Title: Chlorocebus sabaeus Mitochondrial ribosomal protein L42 (MRPL42) [A0A0D9QUN8]

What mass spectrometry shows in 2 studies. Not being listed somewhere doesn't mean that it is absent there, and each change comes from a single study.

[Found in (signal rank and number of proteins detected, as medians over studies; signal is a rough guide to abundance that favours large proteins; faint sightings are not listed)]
* Vero E6 cells	no. 1800 of 4000 (1 study)
* Vero E6 cells (Chlorocebus sabaeus with Severe acute respiratory syndrome coronavirus 2)	no. 2700 of 4300 (1 study)
* COS-7 cells	no. 3700 of 7900 (1 study)